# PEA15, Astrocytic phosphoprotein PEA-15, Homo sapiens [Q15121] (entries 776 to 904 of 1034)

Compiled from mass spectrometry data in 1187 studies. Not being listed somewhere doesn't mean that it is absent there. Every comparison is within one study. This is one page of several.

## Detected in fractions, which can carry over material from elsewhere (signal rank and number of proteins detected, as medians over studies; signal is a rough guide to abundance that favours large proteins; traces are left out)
• pancreatic ductal adenocarcinoma cells, secretome  rank 770 of 3100 (1 study)
• LS1034 cells, culture medium  rank 1000 of 5700 (1 study)
• engineered vascular tissue, ECM-enriched extract (guanidine)  rank 1200 of 7800 (1 study)
• BEAS-2B cells, cytoplasm  rank 870 of 3800 (1 study)
• angular gyrus, sarkosyl-insoluble fraction  rank 980 of 4000 (1 study)
• MDA-MB-231 cells, culture medium  rank 860 of 3000 (1 study)
• ASC52telo cells, extracellular vesicles  rank 1000 of 3700 (1 study)
• MDA-MB-231 cells, membranes  rank 1100 of 4300 (1 study)
• colorectal cancer cell lines, culture medium  rank 1200 of 4100 (1 study)
• cerebral cortex, microvessels  rank 1500 of 6100 (1 study)
• LAPC-4 cells, extracellular vesicles  rank 1500 of 5600 (1 study)
• HBEC34-KT cells, culture medium  rank 1500 of 5000 (1 study)

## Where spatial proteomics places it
• cytosol  U2OS cells, Flp-In 293 cells, HFFF2 cells, HEK293 cells, SGBS adipocytes, SGBS preadipocytes, CFBE41o- cells, A549 cells
• cytoplasm  MRC-5 cells, fibroblasts, liver
• dense cytosol  MRC-5 cells, fibroblasts

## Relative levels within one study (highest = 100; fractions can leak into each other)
• central nervous system cancer cell lines 100, pleura cancer cell lines 94, urinary tract cancer cells 89, skin cancer cell lines 84, down to bone cancer cell lines 34
• HCC1419 cells 100, HCC38 cells 91, BT-20 cells 85, T47D cells 81, down to CAL-51 cells 46
• neural progenitor cells 100, cortical neurons 80, induced pluripotent stem cells 7
• hepatic stellate cells 100, liver sinusoidal endothelial cells 59, Kupffer cells 55
• foreskin fibroblasts 100, embryoid bodies 30, induced pluripotent stem cells 24
• RKO cells 100, induced pluripotent stem cells 91, HT-29 cells 51
• foreskin fibroblasts 100, embryoid bodies 38, embryonic stem cells 34
• foreskin fibroblasts 100, embryoid bodies 50, embryonic stem cells 44
• MOLM-13 cells 100, PL-21 cells 94, SD-1 cells 93, OCI-AML3 cells 85, down to PLB-985 cells 9
• SK-MEL-3 cells 100, G-361 cells 98, SH-4 cells 59, RPMI-7951 cells 52, down to A375 cells 35
• CCRF-SB cells 100, COG-LL-356h cells 83, MN-60 cells 71, CCRF-HSB-2 cells 60, down to P12-ICHIKAWA cells 22
• COR-L24 cells 100, SU.86.86 cells 61, TT cells 46, KYSE-270 cells 22
• foreskin fibroblasts 100, 2102Ep cells 33, embryonic stem cells 22
• SK-N-AS cells 100, CAL-33 cells 49, HEK293T cells 28, Jurkat cells 16
• U2OS cells 100, RPE1 cells 81, HEK293T cells 25, HCT116 cells 21
• SK-MEL-147 cells 100, BLM cells 100, NCI-H1975 cells 73, LPS141 cells 67, down to Jurkat cells 14
• cancer-associated fibroblasts culture medium 100, lung cancer cell lines culture medium 65, colorectal cancer cell lines culture medium 62, pancreatic cancer cell lines culture medium 50
• Panc 10.05 cells 100, SW1990 cells 77, PANC-1 cells 48, MIA PaCa-2 cells 29, down to AsPC-1 cells 13
• NCI-H1975 cells culture medium 100, NCI-H23 cells culture medium 80, NCI-H1437 cells culture medium 27
• pancreatic stellate cells 100, PANC-1 and stellate cell co-culture 21, PANC-1 cells 13
• KURAMOCHI cells 100, NIH:OVCAR-3 cells 25, SK-OV-3 cells 25, OVSAHO cells 21, down to A2780 cells 6
• fractions of neural stem cells: cytosol 100, whole 85, nucleus 22
• MDA-MB-231 cells 100, BT-549 cells 54, MCF10A cells 38
• fractions of HEK293T cells: whole 100, microsomes 54, REEP5-positive ER membrane vesicles 27
• fractions of MDA-MB-231 cells: blebbisomes 100, motile vesicles 75, large extracellular vesicles 39, small extracellular vesicles 26

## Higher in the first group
• PeS-9 (4 µM, 48 h) vs DMSO vehicle, in human 22Rv1 prostate cancer cells: 1.7x (n=3)
• 22Rv1 prostate cancer cells vs benign RWPE-1 cells, both in MEM, in human 22Rv1 prostate cancer cells vs human RWPE-1 benign prostate epithelial cells: 1.5x (n=3)
• gemcitabine (20 nM, 24 h) vs untreated, in human A375 melanoma cells: 1.8x (n=3)
• vemurafenib (24 h) vs untreated, in human A375 melanoma cells: 1.9x (n=3)
• BRAF-inhibitor-resistant A375R vs parental A375, both DMSO-treated, in BRAF-inhibitor-resistant human A375R melanoma cells selected with PLX4032 vs human A375 melanoma cells: 1.9x (n=4)
• cisplatin vs dimethylformamide vehicle, in human A549 lung carcinoma cells: 2x (n=5)
• doxycycline-induced EWSR1-FLI1 knockdown vs untreated, in human A673 Ewing sarcoma cells with doxycycline-inducible EWSR1-FLI1 shRNA: 2x (n=3)
• TGF-β1 (2 ng/ml, days 7-13) vs untreated, both at day 13, in primary human alveolar type 2 epithelial cells cultured in decellularized human lung slices (newly synthesized proteins): 2.7x (n=4)
• TNFa-mix vs untreated, in human Caco-2 cells: 1.6x (n=6)
• SARS-CoV-2 infection (24 h) vs mock, in human Calu-3 cells: 1.7x (n=3)
• hESC-macrophage engraftment vs no macrophages, day 14, in engineered cardiac microtissues from human embryonic stem cell-derived cardiomyocytes and fibroblasts: 1.6x (n=9)
• day 43 vs day 0 of differentiation, in human cerebral organoids derived from stem cells: 1.7x (n=4)
• day 70 vs day 0 of differentiation, in human cerebral organoids derived from stem cells: 3x (n=4)
• day 120 vs day 0 of differentiation, in human cerebral organoids derived from stem cells: 3.5x (n=4)
• 24 h after BCR stimulation vs before stimulation, in primary chronic lymphocytic leukemia B cells from peripheral blood of patients, cultured ex vivo: 1.9x (n=6)
• cortical organoids (IDMA medium) vs undifferentiated iPSCs, in 10-week cortical organoids differentiated from human induced pluripotent stem cells vs human induced pluripotent stem cells (UCLiOO017-A-1 line): 3.1x (n=3)
• cortical organoids (BrainPhys medium) vs undifferentiated iPSCs, in 10-week cortical organoids differentiated from human induced pluripotent stem cells vs human induced pluripotent stem cells (UCLiOO017-A-1 line): 1.6x (n=3)
• 120 days of differentiation vs undifferentiated stem cells, in human neocortex-derived neuroepithelial stem cell cultures: 2x (n=2)
• neoplastic parenchyma vs histologically healthy acinar parenchyma, in microdissected parenchymal regions of pancreas from pancreatic ductal adenocarcinoma patients: 1.7x (n=9)
• invasive carcinoma vs FOXJ1-negative epithelium, in laser-microdissected epithelial cells from human fallopian tube lesions and high-grade serous carcinoma: 2.1x (n=6)
• gefitinib-resistant HCC827/GR vs parental HCC827, in human HCC827 lung adenocarcinoma cells: 1.8x (n=3)
• TGFB1 (10 ng/mL, 48 h) vs untreated, in human HCCLM3 hepatocellular carcinoma cells: 1.6x (n=3)
• BRG1 knockout after 8 months vs early time point, in human HCT116 colorectal cancer cells: 1.3x (n=2)
• auxin-induced UPF1 depletion (15 h) vs DMSO, in human HCT116 cells with auxin-inducible degron-tagged UPF1: 1.6x (n=5)
• auxin-induced UPF1 depletion (18 h) vs DMSO, in human HCT116 cells with auxin-inducible degron-tagged UPF1: 2x (n=5)
• auxin-induced UPF1 depletion (24 h) vs DMSO, in human HCT116 cells with auxin-inducible degron-tagged UPF1: 2x (n=4)
• COX6B1 knockout vs wild type, in human HEK293 cells: 1.8x (n=3)
• ATP5F1B knockout vs wild type, in human HEK293 cells: 1.6x (n=3)
• hypoxia (1% O2, 1 week) vs normoxia (21% O2), in human HEK293 wild-type cells: 1.8x (n=3)
• chronic heat stress 39 °C for 4 days vs 37 °C, Hsp90α knockout, in human HEK293T cells: 2.2x (n=3)
• chronic heat stress 39 °C for 4 days vs 37 °C, Hsp90β knockout, in human HEK293T cells: 1.9x (n=3)
• HNF4A DNA-binding domain deletion vs wild type, at day 16, in immature hepatocytes (day 16 of differentiation) derived from human embryonic stem cells: 2.3x (n=4)
• sodium butyrate (0.5 mM, 5 days) vs undifferentiated, in human HL-60 clone 15 cells: 2.4x (n=4)
• sodium butyrate plus IL-5 (5 days) vs undifferentiated, in human HL-60 clone 15 cells: 2.1x (n=4)
• elesclomol with CuCl2 vs vehicle (DMSO), in human HT-1080 fibrosarcoma cells: 1.3x (n=3)
• SARS-CoV infection (24 h) vs mock, in human Huh7 hepatoma cells: 1.5x (n=3)
• replicative senescent vs proliferative, in NP-40-insoluble fraction of human IMR90 lung fibroblasts: 2.1x (n=4)
• Inflachromene (5 days) vs untreated, in proliferative early-passage human IMR90 lung fibroblasts: 1.8x (n=3)
• Ngn2-induced neurons (18 days) vs hiPSCs, in human hiPSC-derived Ngn2-induced neurons vs human hiPSCs: 3.9x (n=2)
• day 8 vs day 0 of neuronal differentiation, in H9 human embryonic stem cells differentiating into induced neurons by NGN2 induction: 2x (n=2)
• day 10 vs day 0 of neuronal differentiation, in H9 human embryonic stem cells differentiating into induced neurons by NGN2 induction: 1.8x (n=2)
• day 12 vs day 0 of neuronal differentiation, in H9 human embryonic stem cells differentiating into induced neurons by NGN2 induction: 1.7x (n=2)
• 9 days of differentiation vs undifferentiated iPSCs, in human iPSC-derived NGN2-induced glial-free excitatory neurons (igNeurons) differentiated from iPSCs: 1.8x (n=3)
• day 40 neurons vs undifferentiated iPSCs, in human iPSC-derived NGN2-induced glial-free excitatory neurons (igNeurons) differentiated from iPSCs: 2.6x (n=3)
• day 7 of neuronal induction vs undifferentiated iPSCs, in human iPSC-derived cells carrying doxycycline-inducible NGN2, cultured feeder-free: 1.8x (n=3)
• day 14 of neuronal induction vs undifferentiated iPSCs, in human iPSC-derived cells carrying doxycycline-inducible NGN2, cultured feeder-free: 2.4x (n=3)
• day 60 vs day 5 of maturation, wild type, in human iPSC-derived cardiomyocytes: 2.4x (n=3)
• day 60 vs day 5 of maturation, cTnC D65A mutant, in human iPSC-derived cardiomyocytes: 5.9x (n=3)
• iPSC-derived endothelial cells (day 21) vs undifferentiated iPSCs, in human iPSC-derived endothelial cells vs human induced pluripotent stem cells: 3.5x (n=3)
• day 17 of differentiation vs day 0, in human induced pluripotent stem cells differentiated into keratinocytes in culture: 3x (n=5)
• day 10 of neuronal differentiation vs undifferentiated iPSCs, in human KOLF2.1J iPSCs differentiated into neurons in culture: 2x (n=5)
• day 14 of neuronal differentiation vs undifferentiated iPSCs, in human KOLF2.1J iPSCs differentiated into neurons in culture: 2.9x (n=5)
• day 21 of neuronal differentiation vs undifferentiated iPSCs, in human KOLF2.1J iPSCs differentiated into neurons in culture: 2.9x (n=5)
• day 28 of neuronal differentiation vs undifferentiated iPSCs, in human KOLF2.1J iPSCs differentiated into neurons in culture: 2.6x (n=5)
• HSV-1 (MOI 0.1, 5 days) vs mock infection, in human iPSC-derived (KOLF2.1J) neurons differentiated for 21 days: 1.7x (n=3)
• HSV-1 (MOI 1, 5 days) vs mock infection, in human iPSC-derived (KOLF2.1J) neurons differentiated for 21 days: 1.7x (n=3)
• imatinib-resistant ImR vs parental K562, both drug-free, in human K562 chronic myeloid leukemia cells and their imatinib-resistant derivative ImR: 3.4x (n=4)
• hepatocellular carcinoma tumor vs adjacent non-tumor tissue, in liver tissue from patients with hepatocellular carcinoma: 2.1x (n=124)
• lymphocyte-rich hepatocellular carcinoma vs adjacent normal tissue, in formalin-fixed paraffin-embedded liver tissue from patients with hepatocellular carcinoma: 2.4x (n=13)
• severe alcohol-related hepatitis vs healthy liver, in RIPA-soluble protein fraction of human liver tissue: 2x (n=11)
• 10 nM R1881 vs ethanol vehicle, in human LNCaP cells grown in charcoal-stripped serum medium: 1.6x (n=3)
• day 15 of differentiation vs day 0, wild type, in human LUHMES cells differentiated towards neurons in culture: 2.4x (n=3)
• M2 macrophages vs monocytes, in monocyte-derived myeloid cells from healthy human blood donors vs monocytes from healthy human blood donors: 2.4x (n=3)
• TGF-β1 (10 days) vs untreated, in human MCF10A cells: 2.3x (n=2)
• FGF2 (24 h) vs control, in human MCF-7 breast cancer cells: 1.6x (n=3)
• PLXNB2 siRNA knockdown vs control siRNA, both as clusters, in human MDA-MB-231 breast cancer cells: 1.7x (n=3)
• cisplatin-resistant vs cisplatin-sensitive, in human MDA-MB-231 triple-negative breast cancer cells: 2.4x (n=3)
• palbociclib (7 days) vs DMSO, in serum-containing medium, in human MDA-MB-231 breast cancer cells: 2.2x (n=2)
• palbociclib (7 days) vs DMSO, serum-free medium for the last 24 h, in human MDA-MB-231 breast cancer cells: 2.3x (n=3)
• palbociclib (7 days) vs DMSO, in serum-free culture medium of human MDA-MB-231 breast cancer cells: 1.7x (n=3)
• MDA-MB-231 triple-negative breast cancer cells vs non-tumorigenic MCF-10A cells, in human MDA-MB-231 breast cancer cells vs human MCF-10A breast epithelial cells: 2.7x (n=9)
• formalin-fixed paraffin-embedded vs fresh frozen preservation, in WHO grade I meningioma tumour tissue from patients: 2.5x (n=8)
• doxycycline-induced EWSR1-FLI1 knockdown vs untreated, in human MHH-ES-1 Ewing sarcoma cells with doxycycline-inducible EWSR1-FLI1 shRNA: 2.3x (n=3)
• IGF1 supplementation vs none, day 5 of differentiation, in primary human myotubes differentiated in culture from skeletal muscle myoblasts in serum-free medium: 1.7x (n=4)
• neural progenitor cells vs pluripotent stem cells, in neural progenitor cells differentiated from human induced pluripotent stem cells vs human induced pluripotent stem cells: 14x (n=6)
• day 21 neural stem cells vs day 0 iPSCs, in 3D neural stem cell spheroids derived from human SBAD2 iPSCs by neural induction vs human SBAD2 induced pluripotent stem cells: 2.1x (n=5)
• BCL2 inhibitor (72 h) vs DMSO, in human high-grade serous ovarian cancer cells: 1.9x (n=3)
• MEK inhibitor (72 h) vs DMSO, in human high-grade serous ovarian cancer cells: 1.6x (n=3)
• pancreatoblastoma vs normal, in formalin-fixed paraffin-embedded pancreas tissue from people: 2.6x (n=9)
• pancreatic ductal adenocarcinoma vs normal, in formalin-fixed paraffin-embedded pancreas tissue from people: 3.7x (n=9)
• Parkinson's disease vs aged controls without neurological disease, in prefrontal cortex grey matter (Brodmann area 9) of adult men: 1.6x (n=14)
• olaparib plus abiraterone (24 h) vs untreated, in patient-derived organoids from metastatic prostate cancer (line B110L): 1.5x (n=2)
• day 3 vs day 0 of neuronal induction, 2D culture, in human ReNcell neural stem cells differentiated into neurons: 2.5x (n=2)
• day 8 vs day 0 of neuronal induction, 2D culture, in human ReNcell neural stem cells differentiated into neurons: 4.8x (n=2)
• day 18 vs day 0 of neuronal induction, 2D culture, in human ReNcell neural stem cells differentiated into neurons: 3.8x (n=2)
• day 3 vs day 0 of neuronal induction, 3D culture, in human ReNcell neural stem cells differentiated into neurons: 2.2x (n=2); this study has 2 more such comparisons
• palbociclib 6 days vs 2 days, in human RPE1 cells arrested in G1 with palbociclib: 1.5x (n=3)
• palbociclib alone (enlarged) vs palbociclib plus Torin1 for 6 days, in human RPE1 cells arrested in G1 with palbociclib: 1.6x (n=3)
• CTCF degradation by IAA (48 h) vs untreated, in human SEM B-cell acute lymphoblastic leukemia cells carrying an auxin-inducible degron on CTCF: 1.4x (n=3)